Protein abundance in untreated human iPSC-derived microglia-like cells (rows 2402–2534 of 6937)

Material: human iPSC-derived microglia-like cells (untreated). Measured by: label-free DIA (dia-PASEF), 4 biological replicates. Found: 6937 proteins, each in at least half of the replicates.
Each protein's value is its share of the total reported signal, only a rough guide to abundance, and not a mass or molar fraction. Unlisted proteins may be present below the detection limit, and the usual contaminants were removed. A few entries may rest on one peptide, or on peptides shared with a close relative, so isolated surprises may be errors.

{"Rank": 2402, "Gene": "MRTO4", "Description": "mRNA turnover protein 4 homolog", "Abundance (ppm)": 47}
{"Rank": 2403, "Gene": "ABCC1", "Description": "Multidrug resistance-associated protein 1", "Abundance (ppm)": 47}
{"Rank": 2404, "Gene": "TBC1D5", "Description": "TBC1 domain family member 5", "Abundance (ppm)": 47}
{"Rank": 2405, "Gene": "GSDMD", "Description": "Gasdermin-D", "Abundance (ppm)": 47}
{"Rank": 2406, "Gene": "PAPOLA", "Description": "Poly(A) polymerase alpha", "Abundance (ppm)": 47}
{"Rank": 2407, "Gene": "ATP1A2", "Description": "Sodium/potassium-transporting ATPase subunit alpha-2", "Abundance (ppm)": 47}
{"Rank": 2408, "Gene": "SMARCC2", "Description": "SWI/SNF complex subunit SMARCC2", "Abundance (ppm)": 47}
{"Rank": 2409, "Gene": "SLC25A10", "Description": "Mitochondrial dicarboxylate carrier", "Abundance (ppm)": 47}
{"Rank": 2410, "Gene": "SRSF5", "Description": "Serine/arginine-rich splicing factor 5", "Abundance (ppm)": 47}
{"Rank": 2411, "Gene": "UCHL3", "Description": "Ubiquitin carboxyl-terminal hydrolase isozyme L3", "Abundance (ppm)": 47}
{"Rank": 2412, "Gene": "PIK3C3", "Description": "Phosphatidylinositol 3-kinase catalytic subunit type 3", "Abundance (ppm)": 47}
{"Rank": 2413, "Gene": "BPHL", "Description": "Serine hydrolase BPHL", "Abundance (ppm)": 47}
{"Rank": 2414, "Gene": "NUP160", "Description": "Nuclear pore complex protein Nup160", "Abundance (ppm)": 47}
{"Rank": 2415, "Gene": "TBL3", "Description": "Transducin beta-like protein 3", "Abundance (ppm)": 47}
{"Rank": 2416, "Gene": "FLAD1", "Description": "FAD synthase", "Abundance (ppm)": 47}
{"Rank": 2417, "Gene": "PPWD1", "Description": "Peptidylprolyl isomerase domain and WD repeat-containing protein 1", "Abundance (ppm)": 47}
{"Rank": 2418, "Gene": "IKBIP", "Description": "Inhibitor of nuclear factor kappa-B kinase-interacting protein", "Abundance (ppm)": 47}
{"Rank": 2419, "Gene": "AGPAT1", "Description": "1-acyl-sn-glycerol-3-phosphate acyltransferase alpha", "Abundance (ppm)": 47}
{"Rank": 2420, "Gene": "SELENBP1", "Description": "Methanethiol oxidase", "Abundance (ppm)": 47}
{"Rank": 2421, "Gene": "COMMD10", "Description": "COMM domain-containing protein 10", "Abundance (ppm)": 47}
{"Rank": 2422, "Gene": "ALDH8A1", "Description": "2-aminomuconic semialdehyde dehydrogenase", "Abundance (ppm)": 47}
{"Rank": 2423, "Gene": "MYG1", "Description": "MYG1 exonuclease", "Abundance (ppm)": 47}
{"Rank": 2424, "Gene": "MRPS27", "Description": "Small ribosomal subunit protein mS27", "Abundance (ppm)": 47}
{"Rank": 2425, "Gene": "FAM50A", "Description": "Protein FAM50A", "Abundance (ppm)": 47}
{"Rank": 2426, "Gene": "BAG1", "Description": "BAG family molecular chaperone regulator 1", "Abundance (ppm)": 47}
{"Rank": 2427, "Gene": "GIMAP6", "Description": "GTPase IMAP family member 6", "Abundance (ppm)": 47}
{"Rank": 2428, "Gene": "AMACR", "Description": "Alpha-methylacyl-CoA racemase", "Abundance (ppm)": 47}
{"Rank": 2429, "Gene": "ANXA3", "Description": "Annexin A3", "Abundance (ppm)": 47}
{"Rank": 2430, "Gene": "TM2D3", "Description": "TM2 domain-containing protein 3", "Abundance (ppm)": 47}
{"Rank": 2431, "Gene": "GGA1", "Description": "ADP-ribosylation factor-binding protein GGA1", "Abundance (ppm)": 47}
{"Rank": 2432, "Gene": "RAD23B", "Description": "UV excision repair protein RAD23 homolog B", "Abundance (ppm)": 47}
{"Rank": 2433, "Gene": "PRAF2", "Description": "PRA1 family protein 2", "Abundance (ppm)": 47}
{"Rank": 2434, "Gene": "CELF1", "Description": "CUGBP Elav-like family member 1", "Abundance (ppm)": 46}
{"Rank": 2435, "Gene": "SLC12A9", "Description": "Solute carrier family 12 member 9", "Abundance (ppm)": 46}
{"Rank": 2436, "Gene": "ACAP2", "Description": "Arf-GAP with coiled-coil, ANK repeat and PH domain-containing protein 2", "Abundance (ppm)": 46}
{"Rank": 2437, "Gene": "COPZ1", "Description": "Coatomer subunit zeta-1", "Abundance (ppm)": 46}
{"Rank": 2438, "Gene": "CNOT3", "Description": "CCR4-NOT transcription complex subunit 3", "Abundance (ppm)": 46}
{"Rank": 2439, "Gene": "CDC5L", "Description": "Cell division cycle 5-like protein", "Abundance (ppm)": 46}
{"Rank": 2440, "Gene": "EXOC2", "Description": "Exocyst complex component 2", "Abundance (ppm)": 46}
{"Rank": 2441, "Gene": "PARP12", "Description": "Protein mono-ADP-ribosyltransferase PARP12", "Abundance (ppm)": 46}
{"Rank": 2442, "Gene": "COPS3", "Description": "COP9 signalosome complex subunit 3", "Abundance (ppm)": 46}
{"Rank": 2443, "Gene": "TRAM1", "Description": "Translocating chain-associated membrane protein 1", "Abundance (ppm)": 46}
{"Rank": 2444, "Gene": "NDUFA5", "Description": "NADH dehydrogenase [ubiquinone] 1 alpha subcomplex subunit 5", "Abundance (ppm)": 46}
{"Rank": 2445, "Gene": "WDR37", "Description": "WD repeat-containing protein 37", "Abundance (ppm)": 46}
{"Rank": 2446, "Gene": "TBC1D4", "Description": "TBC1 domain family member 4", "Abundance (ppm)": 46}
{"Rank": 2447, "Gene": "MRPS33", "Description": "Small ribosomal subunit protein mS33", "Abundance (ppm)": 46}
{"Rank": 2448, "Gene": "UPP1", "Description": "Uridine phosphorylase 1", "Abundance (ppm)": 46}
{"Rank": 2449, "Gene": "TMEM9B", "Description": "Transmembrane protein 9B", "Abundance (ppm)": 46}
{"Rank": 2450, "Gene": "DNMT1", "Description": "DNA (cytosine-5)-methyltransferase 1", "Abundance (ppm)": 46}
{"Rank": 2451, "Gene": "ELOB", "Description": "Elongin-B", "Abundance (ppm)": 46}
{"Rank": 2452, "Gene": "EPB41", "Description": "Protein 4.1", "Abundance (ppm)": 46}
{"Rank": 2453, "Gene": "PIK3R1", "Description": "Phosphatidylinositol 3-kinase regulatory subunit alpha", "Abundance (ppm)": 46}
{"Rank": 2454, "Gene": "ENOSF1", "Description": "Mitochondrial enolase superfamily member 1", "Abundance (ppm)": 46}
{"Rank": 2455, "Gene": "NAA10", "Description": "N-alpha-acetyltransferase 10", "Abundance (ppm)": 46}
{"Rank": 2456, "Gene": "TMBIM6", "Description": "Bax inhibitor 1", "Abundance (ppm)": 46}
{"Rank": 2457, "Gene": "YY1", "Description": "Transcriptional repressor protein YY1", "Abundance (ppm)": 46}
{"Rank": 2458, "Gene": "EIF2A", "Description": "Eukaryotic translation initiation factor 2A", "Abundance (ppm)": 46}
{"Rank": 2459, "Gene": "GET4", "Description": "Golgi to ER traffic protein 4 homolog", "Abundance (ppm)": 46}
{"Rank": 2460, "Gene": "SCARB1", "Description": "Scavenger receptor class B member 1", "Abundance (ppm)": 46}
{"Rank": 2461, "Gene": "CHMP6", "Description": "Charged multivesicular body protein 6", "Abundance (ppm)": 46}
{"Rank": 2462, "Gene": "PTPN9", "Description": "Tyrosine-protein phosphatase non-receptor type 9", "Abundance (ppm)": 46}
{"Rank": 2463, "Gene": "SH3TC1", "Description": "SH3 domain and tetratricopeptide repeat-containing protein 1", "Abundance (ppm)": 46}
{"Rank": 2464, "Gene": "EEF1E1", "Description": "Eukaryotic translation elongation factor 1 epsilon-1", "Abundance (ppm)": 46}
{"Rank": 2465, "Gene": "RASA1", "Description": "Ras GTPase-activating protein 1", "Abundance (ppm)": 46}
{"Rank": 2466, "Gene": "RBX1", "Description": "E3 ubiquitin-protein ligase RBX1", "Abundance (ppm)": 46}
{"Rank": 2467, "Gene": "HAT1", "Description": "Histone acetyltransferase type B catalytic subunit", "Abundance (ppm)": 46}
{"Rank": 2468, "Gene": "HECTD1", "Description": "E3 ubiquitin-protein ligase HECTD1", "Abundance (ppm)": 45}
{"Rank": 2469, "Gene": "BAK1", "Description": "Bcl-2 homologous antagonist/killer", "Abundance (ppm)": 45}
{"Rank": 2470, "Gene": "MROH1", "Description": "Maestro heat-like repeat-containing protein family member 1", "Abundance (ppm)": 45}
{"Rank": 2471, "Gene": "AP1G2", "Description": "AP-1 complex subunit gamma-like 2", "Abundance (ppm)": 45}
{"Rank": 2472, "Gene": "ROCK1", "Description": "Rho-associated protein kinase 1", "Abundance (ppm)": 45}
{"Rank": 2473, "Gene": "AXL", "Description": "Tyrosine-protein kinase receptor UFO", "Abundance (ppm)": 45}
{"Rank": 2474, "Gene": "MSH2", "Description": "DNA mismatch repair protein Msh2", "Abundance (ppm)": 45}
{"Rank": 2475, "Gene": "MTM1", "Description": "Myotubularin", "Abundance (ppm)": 45}
{"Rank": 2476, "Gene": "SLC27A1", "Description": "Long-chain fatty acid transport protein 1", "Abundance (ppm)": 45}
{"Rank": 2477, "Gene": "ITGB7", "Description": "Integrin beta-7", "Abundance (ppm)": 45}
{"Rank": 2478, "Gene": "IRAG2", "Description": "Inositol 1,4,5-triphosphate receptor associated 2", "Abundance (ppm)": 45}
{"Rank": 2479, "Gene": "MRPL45", "Description": "Large ribosomal subunit protein mL45", "Abundance (ppm)": 45}
{"Rank": 2480, "Gene": "TEX10", "Description": "Testis-expressed protein 10", "Abundance (ppm)": 45}
{"Rank": 2481, "Gene": "MERTK", "Description": "Tyrosine-protein kinase Mer", "Abundance (ppm)": 45}
{"Rank": 2482, "Gene": "LSM3", "Description": "U6 snRNA-associated Sm-like protein LSm3", "Abundance (ppm)": 45}
{"Rank": 2483, "Gene": "SEC63", "Description": "Translocation protein SEC63 homolog", "Abundance (ppm)": 45}
{"Rank": 2484, "Gene": "PPME1", "Description": "Protein phosphatase methylesterase 1", "Abundance (ppm)": 45}
{"Rank": 2485, "Gene": "SSH3", "Description": "Protein phosphatase Slingshot homolog 3", "Abundance (ppm)": 45}
{"Rank": 2486, "Gene": "CBX1", "Description": "Chromobox protein homolog 1", "Abundance (ppm)": 45}
{"Rank": 2487, "Gene": "MT-ND1", "Description": "NADH-ubiquinone oxidoreductase chain 1", "Abundance (ppm)": 45}
{"Rank": 2488, "Gene": "ACSF3", "Description": "Malonate--CoA ligase ACSF3, mitochondrial", "Abundance (ppm)": 45}
{"Rank": 2489, "Gene": "ARL2", "Description": "ADP-ribosylation factor-like protein 2", "Abundance (ppm)": 45}
{"Rank": 2490, "Gene": "P4HA2", "Description": "Prolyl 4-hydroxylase subunit alpha-2", "Abundance (ppm)": 45}
{"Rank": 2491, "Gene": "PRPF4", "Description": "U4/U6 small nuclear ribonucleoprotein Prp4", "Abundance (ppm)": 45}
{"Rank": 2492, "Gene": "ABI1", "Description": "Abl interactor 1", "Abundance (ppm)": 45}
{"Rank": 2493, "Gene": "GBE1", "Description": "1,4-alpha-glucan-branching enzyme", "Abundance (ppm)": 45}
{"Rank": 2494, "Gene": "MRPL16", "Description": "Large ribosomal subunit protein uL16m", "Abundance (ppm)": 45}
{"Rank": 2495, "Gene": "JTB", "Description": "Protein JTB", "Abundance (ppm)": 45}
{"Rank": 2496, "Gene": "NIP7", "Description": "60S ribosome subunit biogenesis protein NIP7 homolog", "Abundance (ppm)": 45}
{"Rank": 2497, "Gene": "ANP32E", "Description": "Acidic leucine-rich nuclear phosphoprotein 32 family member E", "Abundance (ppm)": 45}
{"Rank": 2498, "Gene": "PRPSAP2", "Description": "Phosphoribosyl pyrophosphate synthase-associated protein 2", "Abundance (ppm)": 44}
{"Rank": 2499, "Gene": "UBXN6", "Description": "UBX domain-containing protein 6", "Abundance (ppm)": 44}
{"Rank": 2500, "Gene": "UFD1", "Description": "Ubiquitin recognition factor in ER-associated degradation protein 1", "Abundance (ppm)": 44}
{"Rank": 2501, "Gene": "LARP7", "Description": "La-related protein 7", "Abundance (ppm)": 44}
{"Rank": 2502, "Gene": "PFN3", "Description": "Profilin-3", "Abundance (ppm)": 44}
{"Rank": 2503, "Gene": "HNRNPLL", "Description": "Heterogeneous nuclear ribonucleoprotein L-like", "Abundance (ppm)": 44}
{"Rank": 2504, "Gene": "EIF2AK2", "Description": "Interferon-induced, double-stranded RNA-activated protein kinase", "Abundance (ppm)": 44}
{"Rank": 2505, "Gene": "CMPK2", "Description": "UMP-CMP kinase 2, mitochondrial", "Abundance (ppm)": 44}
{"Rank": 2506, "Gene": "COASY", "Description": "Bifunctional coenzyme A synthase", "Abundance (ppm)": 44}
{"Rank": 2507, "Gene": "PSMF1", "Description": "Proteasome inhibitor PI31 subunit", "Abundance (ppm)": 44}
{"Rank": 2508, "Gene": "DAB2", "Description": "Disabled homolog 2", "Abundance (ppm)": 44}
{"Rank": 2509, "Gene": "RPA3", "Description": "Replication protein A 14 kDa subunit", "Abundance (ppm)": 44}
{"Rank": 2510, "Gene": "NT5DC1", "Description": "5'-nucleotidase domain-containing protein 1", "Abundance (ppm)": 44}
{"Rank": 2511, "Gene": "RAB8B", "Description": "Ras-related protein Rab-8B", "Abundance (ppm)": 44}
{"Rank": 2512, "Gene": "OGFRL1", "Description": "Opioid growth factor receptor-like protein 1", "Abundance (ppm)": 44}
{"Rank": 2513, "Gene": "SEPTIN6", "Description": "Septin-6", "Abundance (ppm)": 44}
{"Rank": 2514, "Gene": "TRAPPC4", "Description": "Trafficking protein particle complex subunit 4", "Abundance (ppm)": 44}
{"Rank": 2515, "Gene": "RAB3GAP1", "Description": "Rab3 GTPase-activating protein catalytic subunit", "Abundance (ppm)": 44}
{"Rank": 2516, "Gene": "SURF1", "Description": "Surfeit locus protein 1", "Abundance (ppm)": 44}
{"Rank": 2517, "Gene": "MRPS5", "Description": "Small ribosomal subunit protein uS5m", "Abundance (ppm)": 44}
{"Rank": 2518, "Gene": "NCK2", "Description": "Cytoplasmic protein NCK2", "Abundance (ppm)": 44}
{"Rank": 2519, "Gene": "PDXDC1", "Description": "Pyridoxal-dependent decarboxylase domain-containing protein 1", "Abundance (ppm)": 44}
{"Rank": 2520, "Gene": "TIMM50", "Description": "Mitochondrial import inner membrane translocase subunit TIM50", "Abundance (ppm)": 44}
{"Rank": 2521, "Gene": "TMEM65", "Description": "Transmembrane protein 65", "Abundance (ppm)": 44}
{"Rank": 2522, "Gene": "ATM", "Description": "Serine-protein kinase ATM", "Abundance (ppm)": 44}
{"Rank": 2523, "Gene": "MTA3", "Description": "Metastasis-associated protein MTA3", "Abundance (ppm)": 44}
{"Rank": 2524, "Gene": "AGO1", "Description": "Protein argonaute-1", "Abundance (ppm)": 43}
{"Rank": 2525, "Gene": "SMAD1", "Description": "Mothers against decapentaplegic homolog 1", "Abundance (ppm)": 43}
{"Rank": 2526, "Gene": "INTS11", "Description": "Integrator complex subunit 11", "Abundance (ppm)": 43}
{"Rank": 2527, "Gene": "KDSR", "Description": "3-ketodihydrosphingosine reductase", "Abundance (ppm)": 43}
{"Rank": 2528, "Gene": "LTB4R", "Description": "Leukotriene B4 receptor 1", "Abundance (ppm)": 43}
{"Rank": 2529, "Gene": "PGM3", "Description": "Phosphoacetylglucosamine mutase", "Abundance (ppm)": 43}
{"Rank": 2530, "Gene": "CHMP1A", "Description": "Charged multivesicular body protein 1a", "Abundance (ppm)": 43}
{"Rank": 2531, "Gene": "LPCAT1", "Description": "Lysophosphatidylcholine acyltransferase 1", "Abundance (ppm)": 43}
{"Rank": 2532, "Gene": "BRI3BP", "Description": "BRI3-binding protein", "Abundance (ppm)": 43}
{"Rank": 2533, "Gene": "VPS45", "Description": "Vacuolar protein sorting-associated protein 45", "Abundance (ppm)": 43}
{"Rank": 2534, "Gene": "GTF2F1", "Description": "General transcription factor IIF subunit 1", "Abundance (ppm)": 43}